## L-Lysine--8-amino-7-oxononanoate transaminase (bioK) in Bacillus subtilis

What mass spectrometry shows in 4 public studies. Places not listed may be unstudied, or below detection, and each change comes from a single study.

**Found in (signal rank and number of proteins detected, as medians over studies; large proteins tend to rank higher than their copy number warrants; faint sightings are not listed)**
• pellicle biofilm  #190 of 2500 (1 study)
• spores and germinating cells  #820 of 1500 (1 study)
• spores  #840 of 1300 (1 study)

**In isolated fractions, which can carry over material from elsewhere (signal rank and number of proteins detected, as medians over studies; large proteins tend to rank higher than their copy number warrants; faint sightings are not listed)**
• cultured cells, cytosol  #220 of 1100 (1 study)

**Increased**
• pellicle biofilm of Bacillus subtilis NCIB 3610; 20 h vs 8 h of biofilm growth: 1.7× (n=3)

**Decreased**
• spores of Bacillus subtilis strain PS533; moderate high-pressure superdormant spores vs initial dormant spores: 1.9× (n=4)